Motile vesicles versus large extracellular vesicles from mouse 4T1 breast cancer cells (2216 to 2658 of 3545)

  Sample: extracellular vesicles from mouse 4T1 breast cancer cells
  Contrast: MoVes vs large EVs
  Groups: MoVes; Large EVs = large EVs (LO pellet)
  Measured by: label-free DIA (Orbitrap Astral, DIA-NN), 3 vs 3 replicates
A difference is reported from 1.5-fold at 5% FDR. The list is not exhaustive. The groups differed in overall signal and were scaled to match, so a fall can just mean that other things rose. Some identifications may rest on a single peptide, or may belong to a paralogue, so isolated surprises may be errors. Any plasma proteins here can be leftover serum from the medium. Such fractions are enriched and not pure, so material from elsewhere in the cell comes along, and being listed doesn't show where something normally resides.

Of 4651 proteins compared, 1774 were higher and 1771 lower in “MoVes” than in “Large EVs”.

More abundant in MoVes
symbol	factor	replicates_agreeing
Tnfrsf1a	3.3x	3/3
Col5a1	3.3x	3/3
Tmem144	3.3x	3/3
Afg3l1	3.3x	3/3
Epha2	3.3x	3/3
Col10a1	3.3x	3/3
Tmem185b	3.3x	3/3
Smim7	3.3x	3/3
Kdelr1	3.3x	3/3
Tor1aip1	3.3x	3/3
Pip5k1a	3.3x	3/3
Pacc1	3.3x	3/3
Hyal2	3.3x	3/3
Fahd1	3.3x	3/3
Alg3	3.3x	3/3
Ptdss2	3.3x	3/3
Bltp2	3.3x	3/3
Kctd12	3.3x	3/3
Hm13	3.3x	3/3
Tmem87b	3.3x	3/3
Slc25a1	3.3x	3/3
Atp1b3	3.3x	3/3
Ugcg	3.3x	3/3
Lgals8	3.3x	3/3
Rpn1	3.3x	3/3
Hsd17b4	3.3x	3/3
Galnt11	3.3x	3/3
Slc35a1	3.3x	3/3
Ikbip	3.3x	3/3
H2-D1	3.3x	3/3
Ptprk	3.2x	3/3
Wnt10a	3.2x	3/3
Igf2r	3.2x	3/3
Sptlc1	3.2x	3/3
Cd82	3.2x	3/3
Slc15a4	3.2x	3/3
Lrp10	3.2x	3/3
Keap1	3.2x	3/3
Banf1	3.2x	3/3
Saraf	3.2x	3/3
Dsc2	3.2x	3/3
Cd68	3.2x	3/3
P2rx4	3.2x	3/3
Tor3a	3.2x	3/3
Oxsm	3.2x	3/3
Serpinb2	3.2x	3/3
Spint2	3.2x	3/3
Trmt2b	3.2x	2/2
Lars2	3.2x	3/3
Fdft1	3.2x	3/3
Hgsnat	3.2x	3/3
Lonp2	3.2x	3/3
Tpst1	3.2x	2/2
Cat	3.2x	3/3
Pon2	3.2x	3/3
Sema4c	3.2x	3/3
Ncoa4	3.2x	3/3
Atp6v0d1	3.2x	3/3
Tm7sf3	3.1x	3/3
Prss22	3.1x	3/3
Ammecr1	3.1x	2/2
Ccdc167	3.1x	3/3
Tmx2	3.1x	3/3
Mib1	3.1x	3/3
Elac2	3.1x	3/3
Stx8	3.1x	3/3
Pisd	3.1x	3/3
Tspan4	3.1x	3/3
Adam10	3.1x	3/3
Rnf130	3.1x	3/3
Dpagt1	3.1x	3/3
Coa6	3.1x	2/2
Coq5	3.1x	3/3
Grhpr	3.1x	3/3
Atf6	3.1x	2/2
Masp1	3.1x	3/3
Trub1	3.1x	2/2
Ggps1	3.1x	3/3
Tmem237	3x	3/3
Kiaa0319l	3x	3/3
Slc30a1	3x	3/3
Tmem50b	3x	3/3
Lrig1	3x	3/3
Ankle1	3x	3/3
Ocln	3x	3/3
Mgst3	3x	3/3
Tmem106b	3x	3/3
Spint1	3x	3/3
Pign	3x	3/3
Atp23	3x	3/3
Elovl5	3x	3/3
Spcs2	3x	3/3
Ctnnbl1	3x	3/3
Mpv17	3x	3/3
Unc5b	3x	3/3
Trit1	3x	3/3
St3gal6	3x	3/3
Hspd1	3x	3/3
Bnip3	3x	3/3
Oxnad1	3x	3/3
Cldn7	3x	3/3
Atp5pf	3x	3/3
Tma7	3x	3/3
Tmem256	3x	3/3
Lamb2	3x	3/3
Slc29a3	2.9x	3/3
Alg8	2.9x	3/3
Dnajb9	2.9x	3/3
Gpx1	2.9x	3/3
Kirrel1	2.9x	3/3
Tmed5	2.9x	3/3
Entpd3	2.9x	3/3
Alg10b	2.9x	3/3
Ndfip2	2.9x	3/3
Lman2l	2.9x	3/3
Pdp1	2.9x	2/2
Inhba	2.9x	3/3
C3	2.9x	3/3
Echs1	2.9x	3/3
Gpr107	2.9x	3/3
Sptlc2	2.9x	3/3
Sidt2	2.9x	3/3
Marveld3	2.9x	3/3
Pxdn	2.9x	3/3
Apool	2.9x	3/3
P10404	2.9x	3/3
Pfn3	2.9x	2/2
Tmem97	2.8x	3/3
Slc29a1	2.8x	3/3
Tmem165	2.8x	3/3
L2hgdh	2.8x	3/3
Xpr1	2.8x	3/3
Mndal	2.8x	2/2
Ap2s1	2.8x	3/3
Ebp	2.8x	3/3
Emc6	2.8x	3/3
Ccnyl1	2.8x	2/2
Atp5mj	2.8x	3/3
Tmtc4	2.8x	3/3
Rnf139	2.8x	3/3
Hsdl1	2.8x	3/3
Use1	2.8x	3/3
Gpaa1	2.8x	3/3
Ociad2	2.8x	2/2
Clcn3	2.8x	3/3
Aars2	2.8x	3/3
Slc11a2	2.8x	3/3
Gpnmb	2.8x	2/2
Meltf	2.8x	2/2
D17h6s53e	2.8x	3/3
Cd164	2.8x	2/2
Naga	2.8x	3/3
Sema4d	2.7x	3/3
Mmp10	2.7x	2/2
Atp6v0a2	2.7x	3/3
Lmf2	2.7x	3/3
St3gal1	2.7x	3/3
Cox20	2.7x	3/3
Tmed9	2.7x	3/3
Itpripl1	2.7x	3/3
Trmu	2.7x	3/3
Adam8	2.7x	2/2
Timm22	2.7x	3/3
Fzd6	2.7x	3/3
Rps6ka4	2.7x	2/2
Sucla2	2.7x	3/3
Aph1a	2.7x	3/3
Itprip	2.7x	3/3
Agk	2.7x	3/3
Tomm22	2.7x	3/3
Lnpep	2.7x	3/3
Tmed10	2.7x	3/3
Atpaf2	2.7x	3/3
Dmac2l	2.7x	3/3
Enpp5	2.7x	3/3
Gga3	2.7x	3/3
Ggct	2.7x	3/3
Itgb6	2.7x	3/3
Ggcx	2.7x	3/3
Hacd2	2.7x	3/3
Tmed1	2.7x	3/3
Gpr89	2.7x	3/3
Dag1	2.7x	3/3
Timm10b	2.6x	3/3
Ptk7	2.6x	3/3
Adamts4	2.6x	2/2
Sfxn3	2.6x	3/3
Ears2	2.6x	3/3
Slc19a1	2.6x	3/3
Tmem258	2.6x	3/3
Ptgfrn	2.6x	3/3
Nbr1	2.6x	3/3
Pptc7	2.6x	3/3
Atp10a	2.6x	3/3
Prepl	2.6x	3/3
Smo	2.6x	3/3
Bnip3l	2.6x	3/3
Suclg1	2.6x	3/3
Eci2	2.6x	3/3
Dhx30	2.6x	3/3
Epn2	2.6x	3/3
Nptx1	2.6x	3/3
Synj2bp	2.6x	3/3
Ndufa1	2.6x	3/3
Smdt1	2.6x	3/3
Lrp6	2.6x	3/3
Slc25a45	2.6x	3/3
Tax1bp1	2.6x	3/3
Msmo1	2.6x	3/3
Selenot	2.6x	3/3
Tmem231	2.6x	3/3
Ltbp1	2.6x	3/3
Nfs1	2.6x	3/3
Tgfbr2	2.6x	3/3
Uqcrq	2.6x	3/3
Tagln2	2.6x	3/3
Tmem39b	2.6x	3/3
Pam	2.6x	3/3
Arhgdia	2.5x	3/3
Ptprf	2.5x	3/3
Arrdc1	2.5x	3/3

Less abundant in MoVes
gene	factor	replicates_agreeing
Arfip1	3x	3/3
Atp6v1b2	3x	3/3
Fam98b	3x	2/2
Upf1	3x	3/3
Ppp2r5c	3x	3/3
Aurkb	3x	3/3
Luc7l	3x	2/2
Rras2	3x	3/3
Lrrc40	3x	3/3
Nfkb2	3x	3/3
Usp24	3x	3/3
Tpm3	3x	3/3
Hsp90aa1	2.9x	3/3
Nt5c3b	2.9x	3/3
Nup88	2.9x	2/2
Fam234a	2.9x	3/3
Sugt1	2.9x	3/3
Anxa8	2.9x	3/3
Tecpr1	2.9x	2/2
Prkaa1	2.9x	3/3
Aifm2	2.9x	3/3
Btf3	2.9x	3/3
Nudcd3	2.9x	3/3
Mprip	2.9x	3/3
Pnkp	2.9x	2/2
Arpc5l	2.9x	3/3
Sptbn1	2.9x	3/3
Dennd2d	2.9x	3/3
Ccz1	2.9x	3/3
Pbdc1	2.9x	3/3
Sh3bp1	2.9x	2/2
Il24	2.9x	3/3
Ppp1ca	2.9x	3/3
Pus3	2.9x	2/2
Pkn1	2.9x	3/3
Ddx42	2.9x	3/3
Stxbp5	2.9x	3/3
Ilk	2.9x	3/3
Trim14	2.9x	3/3
Sos1	2.9x	3/3
Pdpk1	2.9x	2/2
Arl2bp	2.9x	3/3
Ca9	2.9x	3/3
Arfgef2	2.9x	2/2
Mon2	2.9x	3/3
Spg21	2.9x	3/3
Pgm1	2.9x	3/3
Dock5	2.9x	3/3
Klhdc8a	2.9x	2/2
Ppih	2.9x	2/2
Pla2g4a	2.8x	3/3
Hgs	2.8x	3/3
Puf60	2.8x	3/3
Skp1	2.8x	3/3
Cyb5r3	2.8x	3/3
Arhgef5	2.8x	3/3
Smg7	2.8x	2/2
Ap1s1	2.8x	3/3
Vps26a	2.8x	3/3
Itsn2	2.8x	3/3
Padi4	2.8x	3/3
Eif3j1	2.8x	3/3
Copb2	2.8x	3/3
Hmgb1	2.8x	3/3
Washc1	2.8x	3/3
Rhod	2.8x	3/3
Fhl3	2.8x	3/3
Tpd52l2	2.8x	3/3
Rbbp7	2.8x	3/3
Cwf19l1	2.8x	3/3
H3c2	2.8x	3/3
Ubfd1	2.8x	3/3
Rpap3	2.8x	3/3
Vps13c	2.8x	3/3
Prdx1	2.8x	3/3
Nherf1	2.8x	3/3
Araf	2.8x	3/3
Cobll1	2.8x	3/3
Klhl22	2.8x	2/2
Ppp1r7	2.8x	3/3
Kras	2.8x	3/3
Chmp2b	2.8x	3/3
Akap9	2.8x	2/2
Iqgap1	2.8x	3/3
Ubqln1	2.8x	3/3
Arhgef7	2.8x	3/3
Cdc37	2.8x	3/3
Meak7	2.8x	3/3
Nsfl1c	2.7x	3/3
Snx18	2.7x	3/3
Rfk	2.7x	2/2
Rab6b	2.7x	3/3
Hint1	2.7x	3/3
Nxn	2.7x	3/3
Csrp1	2.7x	3/3
Rela	2.7x	3/3
Ttc27	2.7x	3/3
Gmfb	2.7x	3/3
Lamtor1	2.7x	3/3
Psmb4	2.7x	3/3
Stat6	2.7x	3/3
Stat3	2.7x	3/3
Epb41l4a	2.7x	2/2
Myo9b	2.7x	3/3
Ehd3	2.7x	2/2
Pgm2	2.7x	3/3
Appl1	2.7x	3/3
Pdlim7	2.7x	3/3
Ttc1	2.7x	3/3
Snx4	2.7x	3/3
Gbp2	2.7x	2/2
Xpnpep1	2.7x	3/3
Svil	2.7x	3/3
Slc22a4	2.7x	2/2
Sting1	2.7x	3/3
Nras	2.7x	3/3
Atp6v1a	2.7x	3/3
Ptk2	2.7x	3/3
Nbeal2	2.7x	2/2
Cacybp	2.7x	3/3
Heatr5a	2.7x	3/3
Cluh	2.7x	3/3
Qrich1	2.7x	3/3
Ptpn23	2.7x	3/3
Eif2a	2.7x	3/3
Wdr45	2.6x	3/3
Cdc42bpb	2.6x	3/3
Arl6	2.6x	3/3
Cfl1	2.6x	3/3
Scamp3	2.6x	3/3
Dnpep	2.6x	3/3
Mab21l4	2.6x	3/3
Blvrb	2.6x	3/3
Marcks	2.6x	3/3
Ptpn6	2.6x	3/3
Arfgef1	2.6x	3/3
Eef2	2.6x	3/3
Lrrfip2	2.6x	3/3
Clic4	2.6x	3/3
Atp6v1f	2.6x	3/3
Frg1	2.6x	3/3
Stam2	2.6x	3/3
Dnajb4	2.6x	2/2
Abcc4	2.6x	3/3
Enpp1	2.6x	3/3
Rbpj	2.6x	3/3
Dbnl	2.6x	3/3
Prdx6	2.6x	3/3
Dctd	2.6x	2/2
Metap2	2.6x	3/3
Mras	2.6x	3/3
Ppp1cc	2.6x	3/3
Snf8	2.6x	3/3
Eps8l2	2.6x	3/3
Arhgef38	2.6x	2/2
Rhog	2.6x	3/3
Lztfl1	2.6x	3/3
Pgls	2.6x	3/3
S100a13	2.6x	3/3
Plrg1	2.6x	3/3
Gyg1	2.6x	3/3
Csad	2.6x	2/2
Wdfy1	2.6x	3/3
Kctd10	2.6x	3/3
Rab8b	2.6x	3/3
Postn	2.6x	3/3
Gfus	2.6x	3/3
Rdh10	2.6x	2/2
Tpd52	2.6x	3/3
Rap2b	2.6x	3/3
Arhgef12	2.6x	3/3
Washc4	2.5x	3/3
Fibp	2.5x	3/3
Gclc	2.5x	3/3
Bin1	2.5x	3/3
Tln1	2.5x	3/3
Cttnbp2nl	2.5x	3/3
Osbpl11	2.5x	3/3
Arl13b	2.5x	3/3
Arl2	2.5x	3/3
Stub1	2.5x	3/3
Pafah1b2	2.5x	3/3
Lrrc1	2.5x	3/3
Dst	2.5x	3/3
Coro7	2.5x	3/3
Parp10	2.5x	2/2
Dcun1d1	2.5x	3/3
Ube2h	2.5x	2/2
Nup54	2.5x	3/3
Jmjd6	2.5x	2/2
Usp7	2.5x	3/3
Strn4	2.5x	3/3
Otub1	2.5x	3/3
Rab7a	2.5x	3/3
Tarbp1	2.5x	3/3
Htra1	2.5x	3/3
Ubr2	2.5x	3/3
Casp3	2.5x	3/3
Fbxo4	2.5x	3/3
Cdk1	2.5x	3/3
Rab32	2.5x	3/3
Plat	2.5x	3/3
Nf2	2.5x	3/3
Lgals1	2.5x	3/3
Anxa5	2.5x	3/3
Hmmr	2.5x	2/2
Rtn3	2.5x	3/3
Cd44	2.5x	3/3
Nckipsd	2.5x	2/2
Fggy	2.5x	3/3
Rhoa	2.5x	3/3
Sgpl1	2.5x	3/3
Vps25	2.5x	3/3
Dnaja1	2.5x	3/3
Eef1akmt1	2.5x	3/3
Sumo2	2.5x	3/3
Cpne2	2.5x	3/3
Ago1	2.5x	2/2
Prdx2	2.4x	3/3
Rab8a	2.4x	3/3
Abcf2	2.4x	3/3
Uevld	2.4x	3/3